**E3 ubiquitin-protein ligase (HECTD1), Gallus gallus**

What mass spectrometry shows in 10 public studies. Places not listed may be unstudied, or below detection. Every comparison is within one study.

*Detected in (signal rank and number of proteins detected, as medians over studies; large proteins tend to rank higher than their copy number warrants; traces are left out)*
- bursa of Fabricius (Gallus gallus with Reticuloendotheliosis virus): #1200 of 5600 (1 study)
- DT40 cells: #1300 of 5100 (2 studies, 790 to 1700)
- breast muscle: #870 of 1300 (1 study)
- embryonic fibroblasts: #1300 of 2300 (1 study)
- midbrain: #2200 of 5800 (1 study)
- chondrogenic micromass culture: #2500 of 5900 (1 study)
- liver: #2400 of 5300 (1 study)
- brain: #3500 of 6300 (1 study)

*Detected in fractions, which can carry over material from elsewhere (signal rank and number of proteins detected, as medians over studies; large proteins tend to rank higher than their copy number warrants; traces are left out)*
- DT40 cells, chromatin: #1200 of 4200 (1 study)

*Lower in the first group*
- chondrogenic micromass cultures from chicken embryonic limb bud chondroprogenitor cells | day 6 vs day 1 of chondrogenic culture | 1.5-fold (n=3)

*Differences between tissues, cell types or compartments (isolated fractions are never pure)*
- Gallus gallus embryo cells | migrasomes (trypsin) vs cell body | 1.3-fold lower (n=2)